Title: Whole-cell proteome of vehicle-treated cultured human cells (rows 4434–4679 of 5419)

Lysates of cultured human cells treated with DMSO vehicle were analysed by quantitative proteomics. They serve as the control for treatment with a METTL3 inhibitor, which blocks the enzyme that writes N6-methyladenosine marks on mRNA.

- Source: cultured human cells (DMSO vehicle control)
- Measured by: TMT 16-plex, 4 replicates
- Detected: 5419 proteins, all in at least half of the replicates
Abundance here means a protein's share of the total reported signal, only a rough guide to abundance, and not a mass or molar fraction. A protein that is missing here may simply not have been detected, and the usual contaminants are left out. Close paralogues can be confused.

{"gene name": "STAU2", "protein": "Double-stranded RNA-binding protein Staufen homolog 2", "share (ppm)": 6}
{"gene name": "TRIO", "protein": "Triple functional domain protein", "share (ppm)": 6}
{"gene name": "PDSS2", "protein": "All trans-polyprenyl-diphosphate synthase PDSS2", "share (ppm)": 6}
{"gene name": "OBSL1", "protein": "Obscurin-like protein 1", "share (ppm)": 6}
{"gene name": "SERPINF1", "protein": "Pigment epithelium-derived factor", "share (ppm)": 6}
{"gene name": "ATP11A", "protein": "Phospholipid-transporting ATPase IH", "share (ppm)": 6}
{"gene name": "MED6", "protein": "Mediator of RNA polymerase II transcription subunit 6", "share (ppm)": 6}
{"gene name": "GATC", "protein": "Glutamyl-tRNA(Gln) amidotransferase subunit C, mitochondrial", "share (ppm)": 6}
{"gene name": "TCIRG1", "protein": "V-type proton ATPase 116 kDa subunit a 3", "share (ppm)": 6}
{"gene name": "DDX10", "protein": "Probable ATP-dependent RNA helicase DDX10", "share (ppm)": 6}
{"gene name": "RAB22A", "protein": "Ras-related protein Rab-22A", "share (ppm)": 6}
{"gene name": "DYM", "protein": "Dymeclin", "share (ppm)": 5.9}
{"gene name": "ARK2N", "protein": "Protein ARK2N", "share (ppm)": 5.9}
{"gene name": "ST3GAL6", "protein": "Type 2 lactosamine alpha-2,3-sialyltransferase", "share (ppm)": 5.9}
{"gene name": "NTN4", "protein": "Netrin-4", "share (ppm)": 5.9}
{"gene name": "PCDH1", "protein": "Protocadherin-1", "share (ppm)": 5.9}
{"gene name": "ARMT1", "protein": "Damage-control phosphatase ARMT1", "share (ppm)": 5.9}
{"gene name": "PRPF38B", "protein": "Pre-mRNA-splicing factor 38B", "share (ppm)": 5.9}
{"gene name": "YJU2", "protein": "Splicing factor YJU2", "share (ppm)": 5.9}
{"gene name": "ARHGAP35", "protein": "Rho GTPase-activating protein 35", "share (ppm)": 5.9}
{"gene name": "VPS36", "protein": "Vacuolar protein-sorting-associated protein 36", "share (ppm)": 5.9}
{"gene name": "AKAP10", "protein": "A-kinase anchor protein 10, mitochondrial", "share (ppm)": 5.9}
{"gene name": "TAOK1", "protein": "Serine/threonine-protein kinase TAO1", "share (ppm)": 5.9}
{"gene name": "FDX2", "protein": "Ferredoxin-2, mitochondrial", "share (ppm)": 5.9}
{"gene name": "PLA2G4A", "protein": "Cytosolic phospholipase A2", "share (ppm)": 5.9}
{"gene name": "TNRC6B", "protein": "Trinucleotide repeat-containing gene 6B protein", "share (ppm)": 5.9}
{"gene name": "ANKRD27", "protein": "Ankyrin repeat domain-containing protein 27", "share (ppm)": 5.8}
{"gene name": "NDUFA12", "protein": "NADH dehydrogenase [ubiquinone] 1 alpha subcomplex subunit 12", "share (ppm)": 5.8}
{"gene name": "DRAP1", "protein": "Dr1-associated corepressor", "share (ppm)": 5.8}
{"gene name": "ABHD13", "protein": "Protein ABHD13", "share (ppm)": 5.8}
{"gene name": "TXNL4B", "protein": "Thioredoxin-like protein 4B", "share (ppm)": 5.8}
{"gene name": "MPG", "protein": "DNA-3-methyladenine glycosylase", "share (ppm)": 5.8}
{"gene name": "B4GALT3", "protein": "Beta-1,4-galactosyltransferase 3", "share (ppm)": 5.8}
{"gene name": "ISG20", "protein": "Interferon-stimulated gene 20 kDa protein", "share (ppm)": 5.8}
{"gene name": "TONSL", "protein": "Tonsoku-like protein", "share (ppm)": 5.8}
{"gene name": "CRIP2", "protein": "Cysteine-rich protein 2", "share (ppm)": 5.8}
{"gene name": "GALNT12", "protein": "Polypeptide N-acetylgalactosaminyltransferase 12", "share (ppm)": 5.8}
{"gene name": "RNF25", "protein": "E3 ubiquitin-protein ligase RNF25", "share (ppm)": 5.8}
{"gene name": "PCIF1", "protein": "mRNA (2'-O-methyladenosine-N(6)-)-methyltransferase", "share (ppm)": 5.8}
{"gene name": "SPEN", "protein": "Msx2-interacting protein", "share (ppm)": 5.8}
{"gene name": "USP6NL", "protein": "USP6 N-terminal-like protein", "share (ppm)": 5.8}
{"gene name": "LSM12", "protein": "Protein LSM12", "share (ppm)": 5.8}
{"gene name": "PTGFRN", "protein": "Prostaglandin F2 receptor negative regulator", "share (ppm)": 5.8}
{"gene name": "MINK1", "protein": "Misshapen-like kinase 1", "share (ppm)": 5.8}
{"gene name": "SETD1A", "protein": "Histone-lysine N-methyltransferase SETD1A", "share (ppm)": 5.8}
{"gene name": "USF2", "protein": "Upstream stimulatory factor 2", "share (ppm)": 5.7}
{"gene name": "PYM1", "protein": "Partner of Y14 and mago", "share (ppm)": 5.7}
{"gene name": "OCLN", "protein": "Occludin", "share (ppm)": 5.7}
{"gene name": "PCCA", "protein": "Propionyl-CoA carboxylase alpha chain, mitochondrial", "share (ppm)": 5.7}
{"gene name": "HDAC3", "protein": "Histone deacetylase 3", "share (ppm)": 5.7}
{"gene name": "UTP25", "protein": "U3 small nucleolar RNA-associated protein 25 homolog", "share (ppm)": 5.7}
{"gene name": "LPP", "protein": "Lipoma-preferred partner", "share (ppm)": 5.7}
{"gene name": "PLK1", "protein": "Serine/threonine-protein kinase PLK1", "share (ppm)": 5.7}
{"gene name": "FAR1", "protein": "Fatty acyl-CoA reductase 1", "share (ppm)": 5.7}
{"gene name": "CCBE1", "protein": "Collagen and calcium-binding EGF domain-containing protein 1", "share (ppm)": 5.7}
{"gene name": "PKP4", "protein": "Plakophilin-4", "share (ppm)": 5.7}
{"gene name": "RNF31", "protein": "E3 ubiquitin-protein ligase RNF31", "share (ppm)": 5.7}
{"gene name": "NAA20", "protein": "N-alpha-acetyltransferase 20", "share (ppm)": 5.7}
{"gene name": "PHKB", "protein": "Phosphorylase b kinase regulatory subunit beta", "share (ppm)": 5.7}
{"gene name": "CRELD2", "protein": "Protein disulfide isomerase CRELD2", "share (ppm)": 5.6}
{"gene name": "PUS7", "protein": "Pseudouridylate synthase 7 homolog", "share (ppm)": 5.6}
{"gene name": "TBC1D20", "protein": "TBC1 domain family member 20", "share (ppm)": 5.6}
{"gene name": "ANKRD54", "protein": "Ankyrin repeat domain-containing protein 54", "share (ppm)": 5.6}
{"gene name": "CCZ1B", "protein": "Vacuolar fusion protein CCZ1 homolog B", "share (ppm)": 5.6}
{"gene name": "RNASEH2B", "protein": "Ribonuclease H2 subunit B", "share (ppm)": 5.6}
{"gene name": "FAM98C", "protein": "Protein FAM98C", "share (ppm)": 5.6}
{"gene name": "PDK2", "protein": "[Pyruvate dehydrogenase (acetyl-transferring)] kinase isozyme 2, mitochondrial", "share (ppm)": 5.6}
{"gene name": "PMAIP1", "protein": "Phorbol-12-myristate-13-acetate-induced protein 1", "share (ppm)": 5.6}
{"gene name": "ZNRD2", "protein": "Protein ZNRD2", "share (ppm)": 5.6}
{"gene name": "METAP1", "protein": "Methionine aminopeptidase 1", "share (ppm)": 5.5}
{"gene name": "HRH1", "protein": "Histamine H1 receptor", "share (ppm)": 5.5}
{"gene name": "PLEKHO2", "protein": "Pleckstrin homology domain-containing family O member 2", "share (ppm)": 5.5}
{"gene name": "DHX35", "protein": "Probable ATP-dependent RNA helicase DHX35", "share (ppm)": 5.5}
{"gene name": "WASHC4", "protein": "WASH complex subunit 4", "share (ppm)": 5.5}
{"gene name": "RGS10", "protein": "Regulator of G-protein signaling 10", "share (ppm)": 5.5}
{"gene name": "TMUB2", "protein": "Transmembrane and ubiquitin-like domain-containing protein 2", "share (ppm)": 5.5}
{"gene name": "KIF15", "protein": "Kinesin-like protein KIF15", "share (ppm)": 5.5}
{"gene name": "GPATCH4", "protein": "G patch domain-containing protein 4", "share (ppm)": 5.5}
{"gene name": "FEM1B", "protein": "Protein fem-1 homolog B", "share (ppm)": 5.5}
{"gene name": "NDST1", "protein": "Bifunctional heparan sulfate N-deacetylase/N-sulfotransferase 1", "share (ppm)": 5.5}
{"gene name": "C8orf33", "protein": "UPF0488 protein C8orf33", "share (ppm)": 5.4}
{"gene name": "GALNS", "protein": "N-acetylgalactosamine-6-sulfatase", "share (ppm)": 5.4}
{"gene name": "PYCR3", "protein": "Pyrroline-5-carboxylate reductase 3", "share (ppm)": 5.4}
{"gene name": "MLST8", "protein": "Target of rapamycin complex subunit LST8", "share (ppm)": 5.4}
{"gene name": "WDR26", "protein": "WD repeat-containing protein 26", "share (ppm)": 5.4}
{"gene name": "POM121C", "protein": "Nuclear envelope pore membrane protein POM 121C", "share (ppm)": 5.4}
{"gene name": "SCPEP1", "protein": "Retinoid-inducible serine carboxypeptidase", "share (ppm)": 5.4}
{"gene name": "DGAT1", "protein": "Diacylglycerol O-acyltransferase 1", "share (ppm)": 5.4}
{"gene name": "JTB", "protein": "Protein JTB", "share (ppm)": 5.4}
{"gene name": "ENTPD3", "protein": "Ectonucleoside triphosphate diphosphohydrolase 3", "share (ppm)": 5.4}
{"gene name": "SOD3", "protein": "Extracellular superoxide dismutase [Cu-Zn]", "share (ppm)": 5.4}
{"gene name": "PROCR", "protein": "Endothelial protein C receptor", "share (ppm)": 5.4}
{"gene name": "COMP", "protein": "Cartilage oligomeric matrix protein", "share (ppm)": 5.4}
{"gene name": "ALDH3A1", "protein": "Aldehyde dehydrogenase, dimeric NADP-preferring", "share (ppm)": 5.4}
{"gene name": "MSH3", "protein": "DNA mismatch repair protein Msh3", "share (ppm)": 5.4}
{"gene name": "MAU2", "protein": "MAU2 chromatid cohesion factor homolog", "share (ppm)": 5.3}
{"gene name": "CDC42EP2", "protein": "Cdc42 effector protein 2", "share (ppm)": 5.3}
{"gene name": "CWC27", "protein": "Spliceosome-associated protein CWC27 homolog", "share (ppm)": 5.3}
{"gene name": "VANGL1", "protein": "Vang-like protein 1", "share (ppm)": 5.3}
{"gene name": "OAS3", "protein": "2'-5'-oligoadenylate synthase 3", "share (ppm)": 5.3}
{"gene name": "SELENOO", "protein": "Protein adenylyltransferase SelO, mitochondrial", "share (ppm)": 5.3}
{"gene name": "SDF2L1", "protein": "Stromal cell-derived factor 2-like protein 1", "share (ppm)": 5.3}
{"gene name": "SAA1", "protein": "Serum amyloid A-1 protein", "share (ppm)": 5.3}
{"gene name": "UBAP2", "protein": "Ubiquitin-associated protein 2", "share (ppm)": 5.3}
{"gene name": "NACC1", "protein": "Nucleus accumbens-associated protein 1", "share (ppm)": 5.3}
{"gene name": "TBC1D10B", "protein": "TBC1 domain family member 10B", "share (ppm)": 5.3}
{"gene name": "BAIAP2L1", "protein": "BAR/IMD domain-containing adapter protein 2-like 1", "share (ppm)": 5.3}
{"gene name": "INTS5", "protein": "Integrator complex subunit 5", "share (ppm)": 5.3}
{"gene name": "SORCS2", "protein": "VPS10 domain-containing receptor SorCS2", "share (ppm)": 5.3}
{"gene name": "PXMP2", "protein": "Peroxisomal membrane protein 2", "share (ppm)": 5.3}
{"gene name": "NSMCE2", "protein": "E3 SUMO-protein ligase NSE2", "share (ppm)": 5.3}
{"gene name": "PHF14", "protein": "PHD finger protein 14", "share (ppm)": 5.3}
{"gene name": "PANK2", "protein": "Pantothenate kinase 2, mitochondrial", "share (ppm)": 5.3}
{"gene name": "IL13RA1", "protein": "Interleukin-13 receptor subunit alpha-1", "share (ppm)": 5.3}
{"gene name": "KMT2B", "protein": "Histone-lysine N-methyltransferase 2B", "share (ppm)": 5.3}
{"gene name": "RP9", "protein": "Retinitis pigmentosa 9 protein", "share (ppm)": 5.2}
{"gene name": "AKAP13", "protein": "A-kinase anchor protein 13", "share (ppm)": 5.2}
{"gene name": "TTYH3", "protein": "Protein tweety homolog 3", "share (ppm)": 5.2}
{"gene name": "TMEM63B", "protein": "Mechanosensitive cation channel TMEM63B", "share (ppm)": 5.2}
{"gene name": "CDKN2C", "protein": "Cyclin-dependent kinase 4 inhibitor C", "share (ppm)": 5.2}
{"gene name": "HIF1AN", "protein": "Hypoxia-inducible factor 1-alpha inhibitor", "share (ppm)": 5.2}
{"gene name": "CD14", "protein": "Monocyte differentiation antigen CD14", "share (ppm)": 5.2}
{"gene name": "DIPK2A", "protein": "Divergent protein kinase domain 2A", "share (ppm)": 5.2}
{"gene name": "CCDC22", "protein": "Coiled-coil domain-containing protein 22", "share (ppm)": 5.2}
{"gene name": "EIF4E2", "protein": "Eukaryotic translation initiation factor 4E type 2", "share (ppm)": 5.2}
{"gene name": "RMC1", "protein": "Regulator of MON1-CCZ1 complex", "share (ppm)": 5.2}
{"gene name": "MTARC1", "protein": "Mitochondrial amidoxime-reducing component 1", "share (ppm)": 5.2}
{"gene name": "RECQL", "protein": "ATP-dependent DNA helicase Q1", "share (ppm)": 5.2}
{"gene name": "NTMT1", "protein": "N-terminal Xaa-Pro-Lys N-methyltransferase 1", "share (ppm)": 5.2}
{"gene name": "RFX5", "protein": "DNA-binding protein RFX5", "share (ppm)": 5.2}
{"gene name": "METTL16", "protein": "RNA N(6)-adenosine-methyltransferase METTL16", "share (ppm)": 5.1}
{"gene name": "EDEM3", "protein": "ER degradation-enhancing alpha-mannosidase-like protein 3", "share (ppm)": 5.1}
{"gene name": "FGFR1OP2", "protein": "FGFR1 oncogene partner 2", "share (ppm)": 5.1}
{"gene name": "LRRC57", "protein": "Leucine-rich repeat-containing protein 57", "share (ppm)": 5.1}
{"gene name": "CHKA", "protein": "Choline kinase alpha", "share (ppm)": 5.1}
{"gene name": "ATRAID", "protein": "All-trans retinoic acid-induced differentiation factor", "share (ppm)": 5.1}
{"gene name": "MRM3", "protein": "rRNA methyltransferase 3, mitochondrial", "share (ppm)": 5.1}
{"gene name": "ABI1", "protein": "Abl interactor 1", "share (ppm)": 5.1}
{"gene name": "APC", "protein": "Adenomatous polyposis coli protein", "share (ppm)": 5.1}
{"gene name": "PLCD1", "protein": "1-phosphatidylinositol 4,5-bisphosphate phosphodiesterase delta-1", "share (ppm)": 5.1}
{"gene name": "RIOK1", "protein": "Serine/threonine-protein kinase RIO1", "share (ppm)": 5.1}
{"gene name": "MERTK", "protein": "Tyrosine-protein kinase Mer", "share (ppm)": 5.1}
{"gene name": "CLASP1", "protein": "CLIP-associating protein 1", "share (ppm)": 5.1}
{"gene name": "SEC22A", "protein": "Vesicle-trafficking protein SEC22a", "share (ppm)": 5.1}
{"gene name": "VPS8", "protein": "Vacuolar protein sorting-associated protein 8 homolog", "share (ppm)": 5.1}
{"gene name": "CHRAC1", "protein": "Chromatin accessibility complex protein 1", "share (ppm)": 5}
{"gene name": "MED16", "protein": "Mediator of RNA polymerase II transcription subunit 16", "share (ppm)": 5}
{"gene name": "EIF1AD", "protein": "Probable RNA-binding protein EIF1AD", "share (ppm)": 5}
{"gene name": "RALGAPB", "protein": "Ral GTPase-activating protein subunit beta", "share (ppm)": 5}
{"gene name": "MED20", "protein": "Mediator of RNA polymerase II transcription subunit 20", "share (ppm)": 5}
{"gene name": "RCL1", "protein": "RNA 3'-terminal phosphate cyclase-like protein", "share (ppm)": 5}
{"gene name": "ACSS2", "protein": "Acetyl-coenzyme A synthetase, cytoplasmic", "share (ppm)": 5}
{"gene name": "FHIP2A", "protein": "FHF complex subunit HOOK interacting protein 2A", "share (ppm)": 5}
{"gene name": "PDLIM2", "protein": "PDZ and LIM domain protein 2", "share (ppm)": 5}
{"gene name": "HABP4", "protein": "Intracellular hyaluronan-binding protein 4", "share (ppm)": 5}
{"gene name": "MT1H", "protein": "Metallothionein-1H", "share (ppm)": 5}
{"gene name": "C3orf38", "protein": "Uncharacterized protein C3orf38", "share (ppm)": 5}
{"gene name": "CDKN2AIPNL", "protein": "CDKN2AIP N-terminal-like protein", "share (ppm)": 5}
{"gene name": "ITSN1", "protein": "Intersectin-1", "share (ppm)": 5}
{"gene name": "ASF1A", "protein": "Histone chaperone ASF1A", "share (ppm)": 5}
{"gene name": "TLK2", "protein": "Serine/threonine-protein kinase tousled-like 2", "share (ppm)": 5}
{"gene name": "ERI1", "protein": "3'-5' exoribonuclease 1", "share (ppm)": 5}
{"gene name": "NAAA", "protein": "N-acylethanolamine-hydrolyzing acid amidase", "share (ppm)": 5}
{"gene name": "ZC3H7A", "protein": "Zinc finger CCCH domain-containing protein 7A", "share (ppm)": 5}
{"gene name": "CARHSP1", "protein": "Calcium-regulated heat-stable protein 1", "share (ppm)": 5}
{"gene name": "SBF1", "protein": "Myotubularin-related protein 5", "share (ppm)": 5}
{"gene name": "LAYN", "protein": "Layilin", "share (ppm)": 4.9}
{"gene name": "PTDSS1", "protein": "Phosphatidylserine synthase 1", "share (ppm)": 4.9}
{"gene name": "SLC12A7", "protein": "Solute carrier family 12 member 7", "share (ppm)": 4.9}
{"gene name": "NFIC", "protein": "Nuclear factor 1 C-type", "share (ppm)": 4.9}
{"gene name": "HSD17B8", "protein": "(3R)-3-hydroxyacyl-CoA dehydrogenase", "share (ppm)": 4.9}
{"gene name": "DNAJC25", "protein": "DnaJ homolog subfamily C member 25", "share (ppm)": 4.9}
{"gene name": "KIAA1217", "protein": "Sickle tail protein homolog", "share (ppm)": 4.9}
{"gene name": "AP3M2", "protein": "AP-3 complex subunit mu-2", "share (ppm)": 4.9}
{"gene name": "KCTD10", "protein": "BTB/POZ domain-containing adapter for CUL3-mediated RhoA degradation protein 3", "share (ppm)": 4.9}
{"gene name": "PJA2", "protein": "E3 ubiquitin-protein ligase Praja-2", "share (ppm)": 4.9}
{"gene name": "TRABD", "protein": "TraB domain-containing protein", "share (ppm)": 4.9}
{"gene name": "MICU3", "protein": "Calcium uptake protein 3, mitochondrial", "share (ppm)": 4.9}
{"gene name": "PDXK", "protein": "Pyridoxal kinase", "share (ppm)": 4.9}
{"gene name": "PEX5", "protein": "Peroxisomal targeting signal 1 receptor", "share (ppm)": 4.9}
{"gene name": "RASA3", "protein": "Ras GTPase-activating protein 3", "share (ppm)": 4.9}
{"gene name": "PNKD", "protein": "Probable thioesterase PNKD", "share (ppm)": 4.9}
{"gene name": "KDM2A", "protein": "Lysine-specific demethylase 2A", "share (ppm)": 4.9}
{"gene name": "TKFC", "protein": "Triokinase/FMN cyclase", "share (ppm)": 4.8}
{"gene name": "HSPB8", "protein": "Heat shock protein beta-8", "share (ppm)": 4.8}
{"gene name": "MED14", "protein": "Mediator of RNA polymerase II transcription subunit 14", "share (ppm)": 4.8}
{"gene name": "TARBP2", "protein": "RISC-loading complex subunit TARBP2", "share (ppm)": 4.8}
{"gene name": "UBR1", "protein": "E3 ubiquitin-protein ligase UBR1", "share (ppm)": 4.8}
{"gene name": "CNST", "protein": "Consortin", "share (ppm)": 4.8}
{"gene name": "TSPYL1", "protein": "Testis-specific Y-encoded-like protein 1", "share (ppm)": 4.8}
{"gene name": "DAB2", "protein": "Disabled homolog 2", "share (ppm)": 4.8}
{"gene name": "GINS4", "protein": "DNA replication complex GINS protein SLD5", "share (ppm)": 4.8}
{"gene name": "TAF6", "protein": "Transcription initiation factor TFIID subunit 6", "share (ppm)": 4.8}
{"gene name": "GTF3C5", "protein": "General transcription factor 3C polypeptide 5", "share (ppm)": 4.8}
{"gene name": "MGLL", "protein": "Monoglyceride lipase", "share (ppm)": 4.8}
{"gene name": "MAP3K4", "protein": "Mitogen-activated protein kinase kinase kinase 4", "share (ppm)": 4.8}
{"gene name": "STIM2", "protein": "Stromal interaction molecule 2", "share (ppm)": 4.8}
{"gene name": "GNPTG", "protein": "N-acetylglucosamine-1-phosphotransferase subunit gamma", "share (ppm)": 4.8}
{"gene name": "USP19", "protein": "Ubiquitin carboxyl-terminal hydrolase 19", "share (ppm)": 4.7}
{"gene name": "SLC4A1AP", "protein": "Kanadaptin", "share (ppm)": 4.7}
{"gene name": "RAD18", "protein": "E3 ubiquitin-protein ligase RAD18", "share (ppm)": 4.7}
{"gene name": "PPIL2", "protein": "RING-type E3 ubiquitin-protein ligase PPIL2", "share (ppm)": 4.7}
{"gene name": "RETREG2", "protein": "Reticulophagy regulator 2", "share (ppm)": 4.7}
{"gene name": "SMG6", "protein": "Telomerase-binding protein EST1A", "share (ppm)": 4.7}
{"gene name": "PRMT3", "protein": "Protein arginine N-methyltransferase 3", "share (ppm)": 4.7}
{"gene name": "INPP1", "protein": "Inositol polyphosphate 1-phosphatase", "share (ppm)": 4.7}
{"gene name": "SLC39A6", "protein": "Zinc transporter ZIP6", "share (ppm)": 4.7}
{"gene name": "ATF6", "protein": "Cyclic AMP-dependent transcription factor ATF-6 alpha", "share (ppm)": 4.7}
{"gene name": "TMSB4X", "protein": "Thymosin beta-4", "share (ppm)": 4.7}
{"gene name": "EZH2", "protein": "Histone-lysine N-methyltransferase EZH2", "share (ppm)": 4.7}
{"gene name": "LRP12", "protein": "Low-density lipoprotein receptor-related protein 12", "share (ppm)": 4.7}
{"gene name": "MIGA1", "protein": "Mitoguardin 1", "share (ppm)": 4.7}
{"gene name": "FAM114A2", "protein": "Protein FAM114A2", "share (ppm)": 4.7}
{"gene name": "ARID4B", "protein": "AT-rich interactive domain-containing protein 4B", "share (ppm)": 4.7}
{"gene name": "MTFMT", "protein": "Methionyl-tRNA formyltransferase, mitochondrial", "share (ppm)": 4.7}
{"gene name": "RAPGEF6", "protein": "Rap guanine nucleotide exchange factor 6", "share (ppm)": 4.7}
{"gene name": "PLPP1", "protein": "Phospholipid phosphatase 1", "share (ppm)": 4.7}
{"gene name": "BLTP3A", "protein": "Bridge-like lipid transfer protein family member 3A", "share (ppm)": 4.6}
{"gene name": "BLOC1S3", "protein": "Biogenesis of lysosome-related organelles complex 1 subunit 3", "share (ppm)": 4.6}
{"gene name": "KTI12", "protein": "Protein KTI12 homolog", "share (ppm)": 4.6}
{"gene name": "NUP54", "protein": "Nucleoporin p54", "share (ppm)": 4.6}
{"gene name": "TSC22D2", "protein": "TSC22 domain family protein 2", "share (ppm)": 4.6}
{"gene name": "STRIP1", "protein": "Striatin-interacting protein 1", "share (ppm)": 4.6}
{"gene name": "RNGTT", "protein": "mRNA-capping enzyme", "share (ppm)": 4.6}
{"gene name": "MIDEAS", "protein": "Mitotic deacetylase-associated SANT domain protein", "share (ppm)": 4.6}
{"gene name": "MISP", "protein": "Mitotic interactor and substrate of PLK1", "share (ppm)": 4.6}
{"gene name": "FRRS1", "protein": "Ferric-chelate reductase 1", "share (ppm)": 4.6}
{"gene name": "MEGF9", "protein": "Multiple epidermal growth factor-like domains protein 9", "share (ppm)": 4.6}
{"gene name": "NDUFB9", "protein": "NADH dehydrogenase [ubiquinone] 1 beta subcomplex subunit 9", "share (ppm)": 4.6}
{"gene name": "DDX28", "protein": "Probable ATP-dependent RNA helicase DDX28", "share (ppm)": 4.6}
{"gene name": "MON2", "protein": "Protein MON2 homolog", "share (ppm)": 4.6}
{"gene name": "KATNAL1", "protein": "Katanin p60 ATPase-containing subunit A-like 1", "share (ppm)": 4.6}
{"gene name": "CD276", "protein": "CD276 antigen", "share (ppm)": 4.6}
{"gene name": "WDR70", "protein": "WD repeat-containing protein 70", "share (ppm)": 4.6}
{"gene name": "SCAF8", "protein": "SR-related and CTD-associated factor 8", "share (ppm)": 4.6}
{"gene name": "TRIM34", "protein": "E3 ubiquitin-protein ligase TRIM34", "share (ppm)": 4.5}
{"gene name": "SIRT5", "protein": "NAD-dependent protein deacylase sirtuin-5, mitochondrial", "share (ppm)": 4.5}
{"gene name": "GCNT1", "protein": "Beta-1,3-galactosyl-O-glycosyl-glycoprotein beta-1,6-N-acetylglucosaminyltransferase", "share (ppm)": 4.5}
{"gene name": "MEAF6", "protein": "Chromatin modification-related protein MEAF6", "share (ppm)": 4.5}
{"gene name": "MSLN", "protein": "Mesothelin", "share (ppm)": 4.5}
{"gene name": "MDC1", "protein": "Mediator of DNA damage checkpoint protein 1", "share (ppm)": 4.5}
{"gene name": "VPS4A", "protein": "Vacuolar protein sorting-associated protein 4A", "share (ppm)": 4.5}
{"gene name": "ZNF346", "protein": "Zinc finger protein 346", "share (ppm)": 4.5}
{"gene name": "SPARC", "protein": "SPARC", "share (ppm)": 4.5}
{"gene name": "MAP3K20", "protein": "Mitogen-activated protein kinase kinase kinase 20", "share (ppm)": 4.5}
{"gene name": "MYO10", "protein": "Unconventional myosin-X", "share (ppm)": 4.5}